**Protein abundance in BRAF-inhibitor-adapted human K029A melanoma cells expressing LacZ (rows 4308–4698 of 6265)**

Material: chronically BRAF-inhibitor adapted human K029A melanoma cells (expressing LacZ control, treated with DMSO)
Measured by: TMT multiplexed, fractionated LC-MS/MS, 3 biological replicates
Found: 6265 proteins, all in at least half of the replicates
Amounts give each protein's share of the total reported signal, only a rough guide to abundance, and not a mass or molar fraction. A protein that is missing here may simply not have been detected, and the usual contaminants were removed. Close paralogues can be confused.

gene	protein name	abundance (ppm)
RIOK3	Serine/threonine-protein kinase RIO3	47
GOLPH3L	Golgi phosphoprotein 3-like	47
CYB5B	Cytochrome b5 type B	47
DCTPP1	dCTP pyrophosphatase 1	47
FAH	Fumarylacetoacetase	47
RAP2C	Ras-related protein Rap-2c	47
DHODH	Dihydroorotate dehydrogenase (quinone), mitochondrial	47
GRAMD1B	GRAM domain-containing protein 1B	47
RBBP9	Serine hydrolase RBBP9	47
ABHD12	Lysophosphatidylserine lipase ABHD12	47
NTPCR	Cancer-related nucleoside-triphosphatase	47
HMBS	Porphobilinogen deaminase	47
RPS29	40S ribosomal protein S29	47
CD2BP2	CD2 antigen cytoplasmic tail-binding protein 2	47
FAIM	Fas apoptotic inhibitory molecule 1	47
RTN3	Reticulon-3	47
ASXL2	Putative Polycomb group protein ASXL2	47
KIRREL1	Kin of IRRE-like protein 1	47
WDTC1	WD and tetratricopeptide repeats protein 1	47
RAB8B	Ras-related protein Rab-8B	47
PHPT1	14 kDa phosphohistidine phosphatase	47
UBXN1	UBX domain-containing protein 1	47
SPTB	Spectrin beta chain, erythrocytic	47
IFT172	Intraflagellar transport protein 172 homolog	47
CD99L2	CD99 antigen-like protein 2	47
MZT2B	Mitotic-spindle organizing protein 2B	47
MRPL55	Large ribosomal subunit protein mL55	47
PFKFB3	6-phosphofructo-2-kinase/fructose-2,6-bisphosphatase 3	47
CRIM1	Cysteine-rich motor neuron 1 protein	47
RAPH1	Ras association (RalGDS/AF-6) and pleckstrin homology domains 1, isoform CRA_b	47
TNS2	Tensin-2	47
PDPK1	3-phosphoinositide-dependent protein kinase 1	46
UBE2E1	Ubiquitin-conjugating enzyme E2 E1	46
BCL10	B-cell lymphoma/leukemia 10	46
HPDL	4-hydroxyphenylpyruvate dioxygenase-like protein	46
WDR62	WD repeat-containing protein 62	46
EIF4ENIF1	Eukaryotic translation initiation factor 4E transporter	46
GSK3A	Glycogen synthase kinase-3 alpha	46
MRPS5	Small ribosomal subunit protein uS5m	46
TFDP1	Transcription factor Dp-1	46
XAGE1A	X antigen family member 1	46
TRPS1	Zinc finger transcription factor Trps1	46
NDUFB4	NADH dehydrogenase [ubiquinone] 1 beta subcomplex subunit 4	46
ESS2	Splicing factor ESS-2 homolog	46
PLSCR3	Phospholipid scramblase 3	46
THOC7	THO complex subunit 7	46
RPUSD4	Pseudouridylate synthase RPUSD4, mitochondrial	46
PAPOLG	Poly(A) polymerase gamma	46
RBM19	Probable RNA-binding protein 19	46
A0A1W2PRB8	Cofactor required for Sp1 transcriptional activation subunit 6	46
ZNF330	Zinc finger protein 330	46
PPM1B	Protein phosphatase 1B	46
PRAF2	PRA1 family protein 2	46
EPHB1	Ephrin type-B receptor 1	46
CNST	Consortin	46
TFCP2	Alpha-globin transcription factor CP2	46
SLX9	Ribosome biogenesis protein SLX9 homolog	46
PTPRJ	Receptor-type tyrosine-protein phosphatase eta	46
SMYD5	Protein-lysine N-trimethyltransferase SMYD5	46
LRRC41	Leucine-rich repeat-containing protein 41	46
ST6GAL1	Beta-galactoside alpha-2,6-sialyltransferase 1	46
DGCR8	Microprocessor complex subunit DGCR8	46
CENPV	Centromere protein V	46
MMP14	Matrix metalloproteinase-14	46
NUDT9	ADP-ribose pyrophosphatase, mitochondrial	46
CEBPB	CCAAT/enhancer-binding protein beta	46
IRF2BPL	Probable E3 ubiquitin-protein ligase IRF2BPL	46
NOCT	Nocturnin	46
TRIM5	Tripartite motif-containing protein 5	46
MCM10	Protein MCM10 homolog	45
CDC7	Cell division cycle 7-related protein kinase	45
CDC42EP4	Cdc42 effector protein 4	45
MBOAT7	Membrane-bound acylglycerophosphatidylinositol O-acyltransferase MBOAT7	45
TNFRSF10B	Tumor necrosis factor receptor superfamily member 10B	45
SKA2	Spindle and kinetochore-associated protein 2	45
RSBN1	Lysine-specific demethylase 9	45
HP1BP3	Heterochromatin protein 1-binding protein 3	45
PBXIP1	Pre-B-cell leukemia transcription factor-interacting protein 1	45
MOCS2	Molybdopterin synthase catalytic subunit	45
COQ7	NADPH-dependent 3-demethoxyubiquinone 3-hydroxylase, mitochondrial	45
INTS9	Integrator complex subunit 9	45
KDM1B	Lysine-specific histone demethylase 1B	45
TMEM59	Transmembrane protein 59	45
ANKH	Mineralization regulator ANKH	45
ARAP3	Arf-GAP with Rho-GAP domain, ANK repeat and PH domain-containing protein 3	45
MTFR1	Mitochondrial fission regulator 1	45
MORF4L2	Mortality factor 4-like protein 2	45
SH2B3	SH2B adapter protein 3	45
TRMT11	tRNA (guanine(10)-N(2))-methyltransferase TRMT11	45
BLTP2	Bridge-like lipid transfer protein family member 2	45
CTDP1	RNA polymerase II subunit A C-terminal domain phosphatase	45
GUK1	Guanylate kinase	45
H2BC26	Histone H2B type 3-B	45
GMPPA	Mannose-1-phosphate guanylyltransferase regulatory subunit alpha	45
MCUR1	Mitochondrial calcium uniporter regulator 1	45
BANP	Protein BANP	45
MEAK7	MTOR-associated protein MEAK7	45
MPHOSPH6	M-phase phosphoprotein 6	45
CLK1	Dual specificity protein kinase CLK1	45
LMBRD2	G-protein coupled receptor-associated protein LMBRD2	45
IFT56	Intraflagellar transport protein 56	45
NFIX	Nuclear factor 1 X-type	45
HDAC6	Protein deacetylase HDAC6	45
GET4	Golgi to ER traffic protein 4 homolog	45
MEN1	Menin	45
PSMB8	Proteasome subunit beta	45
TMEM9B	Transmembrane protein 9B	45
S100A2	Protein S100-A2	44
TBC1D7	TBC1 domain family member 7	44
CLCC1	Chloride channel CLIC-like protein 1	44
EPS8L2	Epidermal growth factor receptor kinase substrate 8-like protein 2	44
ELOVL6	Very long chain fatty acid elongase 6	44
CMBL	Carboxymethylenebutenolidase homolog	44
TRIM56	E3 ubiquitin-protein ligase TRIM56	44
ACOX3	Peroxisomal acyl-coenzyme A oxidase 3	44
RERE	Arginine-glutamic acid dipeptide repeats protein	44
MAK16	Protein MAK16 homolog	44
DAG1	Dystroglycan 1	44
BCKDHB	2-oxoisovalerate dehydrogenase subunit beta, mitochondrial	44
NLRX1	NLR family member X1	44
NEMP1	Nuclear envelope integral membrane protein 1	44
DCXR	L-xylulose reductase	44
SFT2D2	Vesicle transport protein SFT2B	44
NDUFS7	NADH dehydrogenase [ubiquinone] iron-sulfur protein 7, mitochondrial	44
WWP2	NEDD4-like E3 ubiquitin-protein ligase WWP2	44
PRPS1	Ribose-phosphate pyrophosphokinase 1	44
CUEDC2	CUE domain-containing protein 2	44
FRMD8	FERM domain-containing protein 8	44
MLLT11	Protein AF1q	44
MTPAP	Poly(A) RNA polymerase, mitochondrial	44
MYADM	Myeloid-associated differentiation marker	44
TMEM115	Transmembrane protein 115	44
SPTY2D1	Protein SPT2 homolog	44
IFNGR1	Interferon gamma receptor 1	44
ZPR1	Zinc finger protein ZPR1	44
ACBD6	Acyl-CoA-binding domain-containing protein 6	44
SLC37A4	Glucose-6-phosphate exchanger SLC37A4	44
NRIP1	Nuclear receptor-interacting protein 1	44
RINT1	RAD50-interacting protein 1	44
SFXN3	Sideroflexin	44
RPGR	X-linked retinitis pigmentosa GTPase regulator	44
C15orf40	UPF0235 protein C15orf40	44
NUDT19	Acyl-coenzyme A diphosphatase NUDT19	44
ADIPOR1	Adiponectin receptor protein 1	44
SEPHS1	Selenide, water dikinase 1	43
PIGO	GPI ethanolamine phosphate transferase 3, catalytic subunit	43
UVSSA	UV-stimulated scaffold protein A	43
TRAPPC4	Trafficking protein particle complex subunit 4	43
CTU2	Cytoplasmic tRNA 2-thiolation protein 2	43
LAPTM4B	Lysosomal-associated transmembrane protein 4B	43
MIS12	Protein MIS12 homolog	43
BDP1	Transcription factor TFIIIB component B'' homolog	43
NEK4	Serine/threonine-protein kinase Nek4	43
ZNF444	Zinc finger protein 444	43
CEP120	Centrosomal protein of 120 kDa	43
FAM20B	Glycosaminoglycan xylosylkinase	43
TMED2	Transmembrane emp24 domain-containing protein 2	43
MRPS11	Small ribosomal subunit protein uS11m	43
TLK1	Serine/threonine-protein kinase tousled-like 1	43
P3H4	Endoplasmic reticulum protein SC65	43
CENPK	Centromere protein K	43
RABL2A	Rab-like protein 2A	43
ANXA4	Annexin A4	43
CTAG1A	Cancer/testis antigen 1	43
TTPAL	Alpha-tocopherol transfer protein-like	43
UBN2	Ubinuclein-2	43
NSMAF	Protein FAN	43
QSOX1	Sulfhydryl oxidase 1	43
ZFAND6	AN1-type zinc finger protein 6	43
TRDMT1	tRNA (cytosine(38)-C(5))-methyltransferase	43
PPP2R5C	Serine/threonine-protein phosphatase 2A 56 kDa regulatory subunit gamma isoform	43
BROX	BRO1 domain-containing protein BROX	43
IGFBP2	Insulin-like growth factor-binding protein 2	43
TAF1B	TATA box-binding protein-associated factor RNA polymerase I subunit B	43
SLC39A10	Zinc transporter ZIP10	43
ZC3HAV1L	Zinc finger CCCH-type antiviral protein 1-like	42
DHCR7	7-dehydrocholesterol reductase	42
CDKAL1	Threonylcarbamoyladenosine tRNA methylthiotransferase	42
ATAD2B	ATPase family AAA domain-containing protein 2B	42
ANO10	Anoctamin-10	42
LAGE3	EKC/KEOPS complex subunit LAGE3	42
BRMS1	Breast cancer metastasis suppressor 1, isoform CRA_c	42
RALGAPB	Ral GTPase-activating protein subunit beta	42
NELFB	Negative elongation factor B	42
RDH13	Retinol dehydrogenase 13	42
MAP4K5	Mitogen-activated protein kinase kinase kinase kinase 5	42
IPO13	Importin-13	42
VPS29	Vacuolar protein sorting-associated protein 29	42
GFER	FAD-linked sulfhydryl oxidase ALR	42
METTL5	Methyltransferase-like protein 5	42
TAP1	Antigen peptide transporter 1	42
SLC39A7	Zinc transporter SLC39A7	42
SIK2	Serine/threonine-protein kinase SIK2	42
XXYLT1	Xyloside xylosyltransferase 1	42
GLI2	Zinc finger protein GLI2	42
DCUN1D4	DCN1-like protein 4	42
NCOA3	Nuclear receptor coactivator 3	42
LTBP3	Latent-transforming growth factor beta-binding protein 3	42
PITPNC1	Cytoplasmic phosphatidylinositol transfer protein 1	42
COG3	Conserved oligomeric Golgi complex subunit 3	42
PSMG3	Proteasome assembly chaperone 3	42
PIK3CB	Phosphatidylinositol 4,5-bisphosphate 3-kinase catalytic subunit beta isoform	42
DENND4A	C-myc promoter-binding protein	42
RFX1	MHC class II regulatory factor RFX1	42
AGTRAP	Type-1 angiotensin II receptor-associated protein	42
MCM8	DNA helicase MCM8	42
ARHGEF40	Rho guanine nucleotide exchange factor 40	42
KDM4B	Lysine-specific demethylase 4B	42
EHD3	EH domain-containing protein 3	42
RNASEH2C	Ribonuclease H2 subunit C	42
RPAIN	RPA-interacting protein	42
DYRK1A	Dual specificity tyrosine-phosphorylation-regulated kinase 1A	42
GSTM1	Glutathione S-transferase Mu 1	42
SENP6	Sentrin-specific protease 6	42
NEK9	Serine/threonine-protein kinase Nek9	42
SLC30A7	Zinc transporter 7	42
WASF2	Actin-binding protein WASF2	42
GRK5	G protein-coupled receptor kinase 5	42
MTMR14	Phosphatidylinositol-3,5-bisphosphate 3-phosphatase MTMR14	42
SMN1	Survival motor neuron protein	42
NUBPL	Iron-sulfur cluster transfer protein NUBPL	42
HABP4	Intracellular hyaluronan-binding protein 4	42
MAD2L1BP	MAD2L1-binding protein	42
KDM3A	Lysine-specific demethylase 3A	41
SLC7A11	Cystine/glutamate transporter	41
NMRAL1	NmrA-like family domain-containing protein 1	41
SNX3	Sorting nexin-3	41
EML3	Echinoderm microtubule associated protein like 3, isoform CRA_e	41
VPS72	Vacuolar protein sorting-associated protein 72 homolog	41
MVK	Mevalonate kinase	41
ANP32E	Acidic leucine-rich nuclear phosphoprotein 32 family member E	41
SLC35F2	Solute carrier family 35 member F2	41
WDR59	GATOR2 complex protein WDR59	41
RHOG	Rho-related GTP-binding protein RhoG	41
FAM162A	Protein FAM162A	41
STAT2	Signal transducer and activator of transcription 2	41
CDYL	Chromodomain Y-like protein	41
PFKFB2	6-phosphofructo-2-kinase/fructose-2,6-bisphosphatase 2	41
FAM91A1	Protein FAM91A1	41
ZNF407	Zinc finger protein 407	41
KRTCAP2	Dolichyl-diphosphooligosaccharide--protein glycosyltransferase subunit KCP2	41
MED16	Mediator of RNA polymerase II transcription subunit 16	41
MFSD10	Major facilitator superfamily domain-containing protein 10	41
UTP23	rRNA-processing protein UTP23 homolog	41
HMGXB3	HMG domain-containing protein 3	41
RAB11FIP2	Rab11 family-interacting protein 2	41
VPS53	Vacuolar protein sorting-associated protein 53 homolog	41
THTPA	Thiamine-triphosphatase	41
ECI1	Enoyl-CoA delta isomerase 1, mitochondrial	41
EED	Polycomb protein EED	41
DECR1	2,4-dienoyl-CoA reductase [(3E)-enoyl-CoA-producing], mitochondrial	41
KDM4A	Lysine-specific demethylase 4A	41
CLP1	Polyribonucleotide 5'-hydroxyl-kinase Clp1	41
RCOR3	REST corepressor 3	41
B4GALT4	Beta-1,4-galactosyltransferase 4	41
KIF16B	Kinesin-like protein KIF16B	41
GPBP1	GC-rich promoter binding protein 1, isoform CRA_c	41
L3HYPDH	Trans-3-hydroxy-L-proline dehydratase	41
ATP11A	Phospholipid-transporting ATPase	41
FBXL6	F-box/LRR-repeat protein 6	41
SOX9	Transcription factor SOX-9	41
SASS6	Spindle assembly abnormal protein 6 homolog	41
PARG	Poly(ADP-ribose) glycohydrolase	41
ADGRG1	Adhesion G-protein coupled receptor G1	41
KBTBD2	Kelch repeat and BTB domain-containing protein 2	41
CCNL2	Cyclin-L2	41
DHRS3	Short-chain dehydrogenase/reductase 3	40
FITM2	Acyl-coenzyme A diphosphatase FITM2	40
SAC3D1	SAC3 domain-containing protein 1	40
HELZ	Probable helicase with zinc finger domain	40
FRA10AC1	Protein FRA10AC1	40
MLF2	Myeloid leukemia factor 2	40
RAB13	Ras-related protein Rab-13	40
LRIF1	Ligand-dependent nuclear receptor-interacting factor 1	40
BLTP3A	Bridge-like lipid transfer protein family member 3A	40
DNASE2	Deoxyribonuclease-2-alpha	40
FAM111A	Serine protease FAM111A	40
ARHGEF12	Rho guanine nucleotide exchange factor 12	40
SCAP	Sterol regulatory element-binding protein cleavage-activating protein	40
MRPL2	Large ribosomal subunit protein uL2m	40
STK39	STE20/SPS1-related proline-alanine-rich protein kinase	40
ATP6AP2	Renin receptor	40
MND1	Meiotic nuclear division protein 1 homolog	40
TECPR1	Tectonin beta-propeller repeat-containing protein 1	40
POMP	Proteasome maturation protein	40
PPIL3	Peptidyl-prolyl cis-trans isomerase	40
POP4	Ribonuclease P protein subunit p29	40
SLC25A32	Solute carrier family 25 member 32	40
WDR19	WD repeat-containing protein 19	40
IFRD2	Interferon-related developmental regulator 2	40
LTBR	Tumor necrosis factor receptor superfamily member 3	40
RAB5C	Ras-related protein Rab-5C	40
MAGT1	Magnesium transporter protein 1	40
TEX30	Testis-expressed protein 30	40
MAPT	Microtubule-associated protein	40
PCOLCE	Procollagen C-endopeptidase enhancer 1	40
VTI1A	Vesicle transport through interaction with t-SNAREs homolog 1A	40
ITPR1	Inositol 1,4,5-trisphosphate-gated calcium channel ITPR1	40
INPP5B	Type II inositol 1,4,5-trisphosphate 5-phosphatase	40
TCF7L2	Transcription factor 7-like 2	40
PPP4R3B	Serine/threonine-protein phosphatase 4 regulatory subunit 3B	40
PRPSAP2	Phosphoribosyl pyrophosphate synthase-associated protein 2	40
WLS	Protein wntless homolog	40
WBP2	WW domain-binding protein 2	40
DPM3	Dolichol-phosphate mannosyltransferase subunit 3	40
CEP44	Centrosomal protein of 44 kDa	40
ASB6	Ankyrin repeat and SOCS box protein 6	40
PRR11	Proline-rich protein 11	40
YIF1A	Protein YIF1A	40
RCAN3	Calcipressin-3	40
SNTB1	Beta-1-syntrophin	40
SURF1	Surfeit locus protein 1	40
ATF1	Cyclic AMP-dependent transcription factor ATF-1	40
WDCP	WD repeat and coiled-coil-containing protein	40
STIM1	STIM1L	39
TDRKH	Tudor and KH domain-containing protein	39
MRFAP1	MORF4 family-associated protein 1	39
CCDC186	Coiled-coil domain-containing protein 186	39
GULP1	PTB domain-containing engulfment adapter protein 1	39
QRICH1	Transcriptional regulator QRICH1	39
FBXO11	F-box only protein 11	39
LCMT1	Leucine carboxyl methyltransferase 1	39
GALK2	N-acetylgalactosamine kinase	39
MBD2	Methyl-CpG-binding domain protein 2	39
NDRG1	Protein NDRG1	39
SNAPC2	snRNA-activating protein complex subunit 2	39
NDUFAF3	NADH dehydrogenase [ubiquinone] 1 alpha subcomplex assembly factor 3	39
YIPF4	Protein YIPF4	39
PCBD2	Pterin-4-alpha-carbinolamine dehydratase 2	39
TRPV2	Transient receptor potential cation channel subfamily V member 2	39
THAP12	52 kDa repressor of the inhibitor of the protein kinase	39
SNX30	Sorting nexin-30	39
MAN1B1	Endoplasmic reticulum mannosyl-oligosaccharide 1,2-alpha-mannosidase	39
CYFIP2	Cytoplasmic FMR1-interacting protein 2	39
AMIGO2	Amphoterin-induced protein 2	39
PHF8	Histone lysine demethylase PHF8	39
REEP5	Receptor expression-enhancing protein 5	39
USP48	Ubiquitin carboxyl-terminal hydrolase 48	39
ST7	Suppressor of tumorigenicity 7 protein	39
GNAQ	Guanine nucleotide-binding protein G(q) subunit alpha	39
TMEM135	Transmembrane protein 135	39
RUSC2	AP-4 complex accessory subunit RUSC2	39
DPCD	Protein DPCD	39
ARL1	ADP-ribosylation factor-like protein 1	39
IMP4	U3 small nucleolar ribonucleoprotein protein IMP4	39
PMF1	Polyamine-modulated factor 1	39
TTK	Dual specificity protein kinase TTK	39
ZC2HC1A	Zinc finger C2HC domain-containing protein 1A	39
RAB3B	Ras-related protein Rab-3B	39
LYSMD1	LysM and putative peptidoglycan-binding domain-containing protein 1	39
GTPBP2	GTP-binding protein 2	39
HOXB4	Homeobox protein Hox-B4	39
CENPN	Centromere protein N	39
SCYL3	Protein-associating with the carboxyl-terminal domain of ezrin	39
SNAPC1	snRNA-activating protein complex subunit 1	39
DNAJC19	Mitochondrial import inner membrane translocase subunit TIM14	39
TAF9	Transcription initiation factor TFIID subunit 9	38
DNM1	Dynamin-1	38
POLD2	DNA polymerase delta subunit 2	38
MAPDA	N6-Methyl-AMP deaminase	38
GMNN	Geminin	38
GPHN	Gephyrin	38
ZFTRAF1	Zinc finger TRAF-type-containing protein 1	38
RBCK1	RanBP-type and C3HC4-type zinc finger-containing protein 1	38
ROBO1	Roundabout homolog 1	38
MPV17L2	Mpv17-like protein 2	38
GSTM3	Glutathione S-transferase Mu 3	38
ATRN	Attractin	38
GSTZ1	Maleylacetoacetate isomerase	38
AP4B1	AP-4 complex subunit beta-1	38
GRK2	Beta-adrenergic receptor kinase 1	38
SEPHS2	Selenide, water dikinase 2	38
ETHE1	Persulfide dioxygenase ETHE1, mitochondrial	38
INHBA	Inhibin beta A chain	38
BCR	Breakpoint cluster region protein	38
ACOT8	Acyl-coenzyme A thioesterase 8	38
ARMC1	Armadillo repeat-containing protein 1	38
RAD1	Cell cycle checkpoint protein RAD1	38
STK16	Serine/threonine-protein kinase 16	38
ARB2A	Cotranscriptional regulator ARB2A	38
PRPF39	Pre-mRNA-processing factor 39	38
ZCCHC9	Zinc finger CCHC domain-containing protein 9	38
GEMIN2	Gem-associated protein 2	38
TPRG1L	Tumor protein p63-regulated gene 1-like protein	38
PCDHGC3	Protocadherin gamma-C3	38
C9orf40	Uncharacterized protein C9orf40	38
CD9	Tetraspanin	38
DFFB	DNA fragmentation factor subunit beta	38
RPUSD3	Mitochondrial mRNA pseudouridine synthase RPUSD3	38
CABIN1	Calcineurin-binding protein cabin-1	38
SLC7A6	Y+L amino acid transporter 2	38